PECI (Enoyl-CoA delta isomerase 2) in Homo sapiens

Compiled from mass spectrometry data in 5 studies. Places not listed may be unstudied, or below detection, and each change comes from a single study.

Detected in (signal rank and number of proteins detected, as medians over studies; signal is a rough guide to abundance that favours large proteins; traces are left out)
• U-87 MG cells | rank 1600 of 7400 (1 study)
• GAMG cells | rank 1600 of 7400 (1 study)
• HaCaT cells | rank 2000 of 8400 (1 study)
• H9 embryonic stem cells | rank 1800 of 4600 (1 study)
• colon organoids | rank 2100 of 3300 (1 study)
• T24 cells | rank 3300 of 5700 (1 study)

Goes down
• c-Myc overexpression vs immortalized TS cells [human TIG-3 diploid fibroblasts]: 1.7× (n=4)
• H-RAS G12V transformed vs hTERT/SV40 immortalized [human TIG-3 diploid fibroblasts]: 1.6× (n=4)